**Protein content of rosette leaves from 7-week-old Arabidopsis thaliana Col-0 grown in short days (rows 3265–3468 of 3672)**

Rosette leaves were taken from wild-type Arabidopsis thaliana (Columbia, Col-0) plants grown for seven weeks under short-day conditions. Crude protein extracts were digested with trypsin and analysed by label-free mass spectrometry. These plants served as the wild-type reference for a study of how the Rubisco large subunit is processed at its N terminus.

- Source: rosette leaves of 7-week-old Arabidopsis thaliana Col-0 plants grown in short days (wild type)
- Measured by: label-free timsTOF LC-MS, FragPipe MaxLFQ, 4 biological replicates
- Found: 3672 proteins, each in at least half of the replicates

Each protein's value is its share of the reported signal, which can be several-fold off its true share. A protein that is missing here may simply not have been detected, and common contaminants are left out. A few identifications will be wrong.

- CRK3 Cysteine-rich receptor-like protein kinase 3: 34 ppm, seen in 3 of 4
- MBF1B Multiprotein-bridging factor 1b: 34 ppm, seen in 2 of 4
- NUCL1 Nucleolin 1: 34 ppm, seen in 2 of 4
- PHOX4 Protein PHOX4: 34 ppm, seen in 3 of 4
- At5g46420 Uncharacterized protein At5g46420: 34 ppm, seen in 3 of 4
- FPGS3 Folylpolyglutamate synthase: 34 ppm
- At5g36230 ARM repeat superfamily protein: 34 ppm, seen in 3 of 4
- TOL2 TOM1-like protein 2: 34 ppm
- At2g15320 Leucine-rich repeat (LRR) family protein: 34 ppm, seen in 2 of 4
- RRA3 Arabinosyltransferase RRA3: 34 ppm, seen in 3 of 4
- RIN1 RuvB-like protein 1: 34 ppm, seen in 2 of 4
- ABC1K8 Protein ACTIVITY OF BC1 COMPLEX KINASE 8, chloroplastic: 34 ppm
- PER31 Peroxidase 31: 34 ppm, seen in 3 of 4
- CAR10 Protein C2-DOMAIN ABA-RELATED 10: 34 ppm, seen in 3 of 4
- SAE2 SUMO-activating enzyme subunit 2: 34 ppm
- PK3 serine/threonine protein kinase 3: 34 ppm, seen in 2 of 4
- At1g76810 Translation initiation factor IF-2 like protein: 34 ppm, seen in 3 of 4
- APR3 5'-adenylylsulfate reductase 3, chloroplastic: 34 ppm, seen in 3 of 4
- RABA2C Ras-related protein RABA2c: 34 ppm, seen in 3 of 4
- U2B'' U2 small nuclear ribonucleoprotein B'': 34 ppm
- At3g28040 Probably inactive leucine-rich repeat receptor-like protein kinase At3g28040: 33 ppm
- RPL26B Large ribosomal subunit protein uL24y: 33 ppm, seen in 3 of 4
- GET3A ATPase GET3A: 33 ppm, seen in 2 of 4
- MAP2B Methionine aminopeptidase 2B: 33 ppm, seen in 2 of 4
- At4g26870 Aspartate--tRNA ligase 1, cytoplasmic: 33 ppm, seen in 3 of 4
- ATAB2 Protein TAB2 homolog, chloroplastic: 33 ppm
- TIC56 Protein TIC 56, chloroplastic: 33 ppm
- At5g11810 Uncharacterized protein: 33 ppm, seen in 3 of 4
- CYP706A6 cytochrome P450, family 706, subfamily A, polypeptide 6: 33 ppm
- CAD8 Cinnamyl alcohol dehydrogenase 8: 33 ppm, seen in 3 of 4
- TENA_E Bifunctional TENA-E protein: 33 ppm, seen in 3 of 4
- GB1 Guanine nucleotide-binding protein subunit beta: 33 ppm
- ISS1 Aromatic aminotransferase ISS1: 33 ppm, seen in 3 of 4
- ECR Very-long-chain enoyl-CoA reductase: 33 ppm, seen in 3 of 4
- SS2 Starch synthase 2, chloroplastic/amyloplastic: 33 ppm, seen in 3 of 4
- OPR2 12-oxophytodienoate reductase 2: 33 ppm, seen in 3 of 4
- SBA3 ATPase family AAA Domain-containing protein 3B1, SHOT1 Binding ATPase 3: 33 ppm
- IBR3 Probable acyl-CoA dehydrogenase IBR3: 33 ppm
- RPS15D Small ribosomal subunit protein uS19x: 33 ppm, seen in 2 of 4
- TRM112A Multifunctional methyltransferase subunit TRM112 homolog A: 33 ppm, seen in 3 of 4
- At3g15110 At3g15110: 33 ppm, seen in 3 of 4
- FDC2 Ferredoxin C 2, chloroplastic: 33 ppm
- FTSH12 ATP-dependent zinc metalloprotease FTSH 12, chloroplastic: 33 ppm, seen in 3 of 4
- ALDH3H1 Aldehyde dehydrogenase family 3 member H1: 33 ppm, seen in 3 of 4
- UBP1B Oligouridylate-binding protein 1B: 33 ppm, seen in 3 of 4
- HPAT1 Hydroxyproline O-arabinosyltransferase 1: 33 ppm, seen in 3 of 4
- ABC1K7 Protein ACTIVITY OF BC1 COMPLEX KINASE 7, chloroplastic: 32 ppm, seen in 3 of 4
- MAP1A Methionine aminopeptidase 1A: 32 ppm, seen in 3 of 4
- TRAPPC13: 32 ppm, seen in 3 of 4
- smB small nuclear ribonucleoprotein associated protein B: 32 ppm
- SYP51 Syntaxin-51: 32 ppm, seen in 3 of 4
- GLN1-4 Glutamine synthetase cytosolic isozyme 1-4: 32 ppm, seen in 3 of 4
- At3g28830 Uncharacterized protein At3g28830: 32 ppm, seen in 3 of 4
- At1g78150 (thale cress) hypothetical protein: 32 ppm
- SNF4 Sucrose nonfermenting 4-like protein: 32 ppm
- NIC1 Nicotinamidase 1: 32 ppm
- At3g03070 NADH dehydrogenase [ubiquinone] iron-sulfur protein 6, mitochondrial: 32 ppm, seen in 2 of 4
- At3g05280 Protein YIP: 32 ppm, seen in 2 of 4
- ABH1 Nuclear cap-binding protein subunit 1: 32 ppm, seen in 2 of 4
- FAX2 Protein FATTY ACID EXPORT 2, chloroplastic: 32 ppm, seen in 2 of 4
- CAND7 Protein CANDIDATE G-PROTEIN COUPLED RECEPTOR 7: 32 ppm, seen in 3 of 4
- PDI Protein Disulfide Isomerase: 32 ppm, seen in 3 of 4
- PLR3 Probable pinoresinol-lariciresinol reductase 3: 32 ppm, seen in 3 of 4
- EXA1 Protein ESSENTIAL FOR POTEXVIRUS ACCUMULATION 1: 32 ppm
- HGPT Hypoxanthine-guanine phosphoribosyltransferase: 32 ppm
- AIG2C Protein AIG2 C: 32 ppm, seen in 3 of 4
- At2g27140 At2g27140: 32 ppm, seen in 3 of 4
- NPF8.3 Protein NRT1/ PTR FAMILY 8.3: 32 ppm, seen in 2 of 4
- RPS15AD Small ribosomal subunit protein uS8x: 32 ppm, seen in 3 of 4
- At4g17650 (thale cress) hypothetical protein: 32 ppm
- PRS5 Ribose-phosphate pyrophosphokinase 5, chloroplastic: 31 ppm, seen in 3 of 4
- FPGS2 Folylpolyglutamate synthase: 31 ppm, seen in 2 of 4
- GAUT8 Galacturonosyltransferase 8: 31 ppm
- FKBP15-2 Peptidyl-prolyl cis-trans isomerase FKBP15-2: 31 ppm, seen in 3 of 4
- DJC65 DNA J protein C65: 31 ppm
- At3g02420 AT3g02420/F16B3_5: 31 ppm, seen in 3 of 4
- LON1 Lon protease homolog 1, mitochondrial: 31 ppm, seen in 3 of 4
- NOT3: 31 ppm, seen in 3 of 4
- At1g73180 Eukaryotic translation initiation factor 2A: 31 ppm, seen in 3 of 4
- NOI4 Protein NOI4: 31 ppm, seen in 3 of 4
- SRF7 Protein STRUBBELIG-RECEPTOR FAMILY 7: 31 ppm, seen in 3 of 4
- At2g38790 Uncharacterized protein At2g38790: 31 ppm, seen in 3 of 4
- CuAOalpha2 Amine oxidase [copper-containing] alpha 2, peroxisomal: 31 ppm, seen in 3 of 4
- At1g27090 (thale cress) hypothetical protein: 31 ppm, seen in 2 of 4
- THA2 Probable low-specificity L-threonine aldolase 2: 31 ppm, seen in 3 of 4
- NUA Nuclear-pore anchor: 31 ppm
- EMB260 EMBRYO DEFECTIVE 260, EMBRYO DEFECTIVE 2421: 30 ppm, seen in 3 of 4
- At5g20970 HSP20-like chaperones superfamily protein: 30 ppm, seen in 2 of 4
- FLN1 Fructokinase-like 1, chloroplastic: 30 ppm, seen in 3 of 4
- ALPHA-ADR AP-2 complex subunit alpha-1: 30 ppm
- RBG2 Glycine-rich RNA-binding protein 2, mitochondrial: 30 ppm, seen in 2 of 4
- NTL9 Protein NTM1-like 9: 30 ppm, seen in 3 of 4
- RPL39A Large ribosomal subunit protein eL39z/eL39x: 30 ppm, seen in 2 of 4
- UGT87A1 UDP-glycosyltransferase 87A1: 30 ppm, seen in 3 of 4
- CIPK9 CBL-interacting serine/threonine-protein kinase 9: 30 ppm, seen in 2 of 4
- At1g14650 Probable splicing factor 3A subunit 1: 30 ppm, seen in 2 of 4
- At2g44870 Expressed protein: 30 ppm, seen in 3 of 4
- PLA2-ALPHA Phospholipase A2-alpha: 29 ppm, seen in 2 of 4
- At2g44760 Dihydroorotate dehydrogenase (DUF3598): 29 ppm, seen in 3 of 4
- SEC13B Protein transport protein SEC13 homolog B: 29 ppm, seen in 3 of 4
- At1g02360 Glycoside hydrolase family 19 catalytic domain-containing protein: 29 ppm, seen in 3 of 4
- At1g11360 UspA domain-containing protein: 29 ppm, seen in 3 of 4
- IF3-2 Translation initiation factor IF3-2, chloroplastic: 29 ppm, seen in 2 of 4
- CHI1 Chalcone--flavanone isomerase 1: 29 ppm, seen in 2 of 4
- NAA50 N-terminal acetyltransferase 50: 29 ppm
- At5g02740 Uncharacterized protein At5g02740: 29 ppm, seen in 2 of 4
- GLL23 Inactive GDSL esterase/lipase-like protein 23: 29 ppm
- At1g48750 (thale cress) hypothetical protein: 29 ppm, seen in 3 of 4
- NRPB12 DNA-directed RNA polymerases II, IV and V subunit 12: 29 ppm, seen in 3 of 4
- FLR1 Leucine-rich repeat protein FLOR 1: 28 ppm, seen in 2 of 4
- AAE17 Probable acyl-activating enzyme 17, peroxisomal: 28 ppm, seen in 3 of 4
- PP2AA1 Serine/threonine-protein phosphatase 2A 65 kDa regulatory subunit A alpha isoform: 28 ppm, seen in 2 of 4
- VPS45 Vacuolar protein sorting-associated protein 45 homolog: 28 ppm, seen in 3 of 4
- MitHPPK/DHPS Folate synthesis bifunctional protein, mitochondrial: 28 ppm, seen in 3 of 4
- SRG1 Protein SRG1: 28 ppm, seen in 2 of 4
- TWD40-2 Transducin/WD40-2 Protien: 28 ppm, seen in 3 of 4
- TRAPPC5: 28 ppm, seen in 3 of 4
- NERD1 NEW ENHANCER of ROOT DWARFISM1: 28 ppm, seen in 3 of 4
- At4g18900 Transducin/WD40 repeat-like superfamily protein: 28 ppm
- AtTPR1 tetratricopeptide repeat 1: 28 ppm, seen in 2 of 4
- HP30-2 Chloroplastic import inner membrane translocase subunit HP30-2: 28 ppm, seen in 2 of 4
- UGT85A2 UDP-glycosyltransferase 85A2: 28 ppm, seen in 2 of 4
- At3g57320 Threonine-tRNA ligase 2: 28 ppm, seen in 3 of 4
- At1g16210 Coiled-coil domain-containing protein: 28 ppm, seen in 2 of 4
- ABCC1 ABC transporter C family member 1: 28 ppm
- H2B Histone H2B.6: 28 ppm, seen in 2 of 4
- CBSCBSPB3 CBS domain-containing protein CBSCBSPB3: 28 ppm, seen in 3 of 4
- At5g14105 Transmembrane protein: 28 ppm, seen in 3 of 4
- CLPC2 Chaperone protein ClpC2, chloroplastic: 27 ppm, seen in 3 of 4
- CRY2 Cryptochrome-2: 27 ppm
- At5g44310 Late embryogenesis abundant protein (LEA) family protein: 27 ppm, seen in 2 of 4
- EXPA11 Expansin-A11: 27 ppm, seen in 3 of 4
- HMGB1 High mobility group B protein 1: 27 ppm, seen in 2 of 4
- VAD1 Protein VASCULAR ASSOCIATED DEATH 1, chloroplastic: 27 ppm, seen in 3 of 4
- PP2AB1 Serine/threonine protein phosphatase 2A 55 kDa regulatory subunit B alpha isoform: 27 ppm, seen in 2 of 4
- ACX1.2 Putative peroxisomal acyl-coenzyme A oxidase 1.2: 27 ppm, seen in 3 of 4
- CYP84A1 Cytochrome P450 84A1: 27 ppm, seen in 3 of 4
- At1g71170 Probable 3-hydroxyisobutyrate dehydrogenase-like 2, mitochondrial: 27 ppm, seen in 3 of 4
- LEA46 Late embryogenesis abundant protein 46: 27 ppm, seen in 2 of 4
- AHA9 ATPase 9, plasma membrane-type: 27 ppm, seen in 2 of 4
- PME12 Probable pectinesterase/pectinesterase inhibitor 12: 27 ppm, seen in 3 of 4
- At5g19050 Uncharacterized protein: 27 ppm, seen in 3 of 4
- MS3 5-methyltetrahydropteroyltriglutamate--homocysteine methyltransferase 3, chloroplastic: 27 ppm, seen in 3 of 4
- BPL5: 27 ppm, seen in 3 of 4
- NDA2 Internal alternative NAD(P)H-ubiquinone oxidoreductase A2, mitochondrial: 27 ppm
- PPC3 Phosphoenolpyruvate carboxylase 3: 27 ppm, seen in 2 of 4
- ATE1: 27 ppm
- ENO3 Cytosolic enolase 3: 26 ppm, seen in 3 of 4
- CWLP cell wall-plasma membrane linker protein: 26 ppm, seen in 2 of 4
- GNA1 Glucosamine 6-phosphate N-acetyltransferase: 26 ppm, seen in 3 of 4
- UGT86A1 UDP-glycosyltransferase 86A1: 26 ppm, seen in 3 of 4
- PTAC10 Protein PLASTID TRANSCRIPTIONALLY ACTIVE 10: 26 ppm
- At1g03400 1-aminocyclopropane-1-carboxylate oxidase homolog 4: 26 ppm, seen in 2 of 4
- At1g11820 Glucan endo-1,3-beta-glucosidase 1: 26 ppm, seen in 2 of 4
- ALY3 THO complex subunit 4C: 26 ppm, seen in 3 of 4
- PDX2 Probable pyridoxal 5'-phosphate synthase subunit PDX2: 26 ppm, seen in 2 of 4
- RPT4A 26S proteasome regulatory subunit 10B homolog A: 26 ppm, seen in 2 of 4
- TIF3D1 Eukaryotic translation initiation factor 3 subunit D: 26 ppm, seen in 2 of 4
- ChiC Class V chitinase: 25 ppm, seen in 3 of 4
- At3g11800 (thale cress) hypothetical protein: 25 ppm, seen in 2 of 4
- At3g08947 ARM repeat superfamily protein: 25 ppm, seen in 2 of 4
- UGT74D1 UDP-glycosyltransferase 74D1: 25 ppm, seen in 2 of 4
- TUBB1 Tubulin beta-1 chain: 25 ppm, seen in 2 of 4
- RIN4 RPM1-interacting protein 4: 25 ppm, seen in 2 of 4
- IREH1 Probable serine/threonine protein kinase IREH1: 25 ppm, seen in 2 of 4
- MFS1 MAJOR FACILITATOR SUPERFAMILY 1: 25 ppm, seen in 2 of 4
- HP30-1 Chloroplastic import inner membrane translocase subunit HP30-1: 25 ppm, seen in 2 of 4
- SEC3A Exocyst complex component SEC3A: 25 ppm, seen in 3 of 4
- PRXQ Peroxiredoxin Q, chloroplastic: 25 ppm, seen in 2 of 4
- PGLP2 Phosphoglycolate phosphatase 2: 25 ppm, seen in 2 of 4
- EIF4E1 Eukaryotic translation initiation factor 4E-1: 25 ppm, seen in 2 of 4
- RAF24 RAF-like serine/threonine-protein kinase 24: 25 ppm, seen in 3 of 4
- PER47 Peroxidase 47: 24 ppm, seen in 2 of 4
- At4g35850 Pentatricopeptide repeat-containing protein At4g35850, mitochondrial: 24 ppm, seen in 3 of 4
- At1g23100 Protein groES: 24 ppm, seen in 2 of 4
- MLS Malate synthase: 24 ppm, seen in 2 of 4
- PCR1 Protein PLANT CADMIUM RESISTANCE 1: 24 ppm, seen in 3 of 4
- VHA-B3 V-type proton ATPase subunit B3: 24 ppm, seen in 2 of 4
- PDS5C Sister chromatid cohesion protein PDS5 homolog C: 24 ppm, seen in 3 of 4
- WPP1 WPP domain-containing protein 1: 24 ppm, seen in 2 of 4
- TIC Protein TIME FOR COFFEE: 24 ppm, seen in 3 of 4
- ETFQO Electron transfer flavoprotein-ubiquinone oxidoreductase, mitochondrial: 24 ppm, seen in 2 of 4
- At1g77550 At1g77550: 24 ppm, seen in 2 of 4
- At1g77122 At1g77122: 24 ppm, seen in 3 of 4
- SEC10a Exocyst complex component SEC10a: 24 ppm, seen in 3 of 4
- NASP NUCLEAR AUTOANTIGENIC SPERM PROTEIN: 24 ppm, seen in 2 of 4
- At3g51330 Eukaryotic aspartyl protease family protein: 24 ppm, seen in 2 of 4
- CBE1 Conserved Binding of eIF4E 1: 24 ppm, seen in 3 of 4
- AATP1 ADP,ATP carrier protein 1, chloroplastic: 24 ppm, seen in 2 of 4
- PPX1 Serine/threonine-protein phosphatase PP-X isozyme 1: 24 ppm, seen in 2 of 4
- UBC35 Ubiquitin-conjugating enzyme E2 35: 24 ppm, seen in 2 of 4
- TIF3K1 Eukaryotic translation initiation factor 3 subunit K: 24 ppm, seen in 2 of 4
- BAG7 BAG family molecular chaperone regulator 7: 24 ppm, seen in 2 of 4
- BET11 Bet1-like SNARE 1-1: 24 ppm, seen in 3 of 4
- At3g22520 DUF7081 domain-containing protein: 23 ppm, seen in 2 of 4
- NOP5-2 Probable nucleolar protein 5-2: 23 ppm, seen in 2 of 4
- At2g23090 Uncharacterized protein At2g23090: 23 ppm, seen in 2 of 4
- RPL34C Large ribosomal subunit protein eL34x: 23 ppm, seen in 3 of 4
- PMAT1 Phenolic glucoside malonyltransferase 1: 23 ppm, seen in 2 of 4
- THO3 THO complex subunit 3: 23 ppm, seen in 3 of 4
- BGLU23 Beta-glucosidase 23: 23 ppm, seen in 2 of 4
- FAO4B Long-chain-alcohol oxidase FAO4B: 23 ppm, seen in 3 of 4
- At4g13720 Inosine triphosphate pyrophosphatase: 23 ppm, seen in 2 of 4
- HLP1 HIKESHI-like, HIKESHI-LIKE PROTEIN1: 23 ppm, seen in 2 of 4